DUF7641 domain-containing protein (PF3D7_1242300), Plasmodium falciparum

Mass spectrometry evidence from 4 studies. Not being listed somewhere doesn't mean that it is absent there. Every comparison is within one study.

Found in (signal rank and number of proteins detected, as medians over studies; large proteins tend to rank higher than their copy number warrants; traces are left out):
• cultured cells (Plasmodium falciparum with Homo sapiens) — #820 of 2500 (1 study)
• cultured cells — #1200 of 4200 (1 study)
• stage V gametocytes — #1100 of 2300 (1 study)
• gametocytes — #2300 of 4300 (1 study)

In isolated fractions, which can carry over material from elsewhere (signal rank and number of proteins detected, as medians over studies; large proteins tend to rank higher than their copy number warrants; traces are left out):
• gametocytes, 25-35% sucrose fraction — #140 of 1600 (1 study)
• gametocytes, 35-45% sucrose fraction — #310 of 1700 (1 study)
• gametocytes, 45-60% sucrose fraction — #350 of 1700 (1 study)